**Pleurotus ostreatus PLEOSDRAFT_1068404, 40S ribosomal protein S14**

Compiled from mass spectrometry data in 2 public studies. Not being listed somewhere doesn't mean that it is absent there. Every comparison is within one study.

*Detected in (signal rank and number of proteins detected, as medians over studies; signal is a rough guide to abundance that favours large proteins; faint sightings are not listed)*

- cultured cells: #42 of 3500 (2 studies, 37 to 47)

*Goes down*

- xylose only vs glucose only as carbon source, in Pleurotus ostreatus mycelium grown in submerged culture: 1.9-fold (n=2)
- 70% glucose/30% xylose vs glucose only as carbon source, in Pleurotus ostreatus mycelium grown in submerged culture: 1.5-fold (n=2)
- 30% glucose/70% xylose vs glucose only as carbon source, in Pleurotus ostreatus mycelium grown in submerged culture: 2.2-fold (n=2)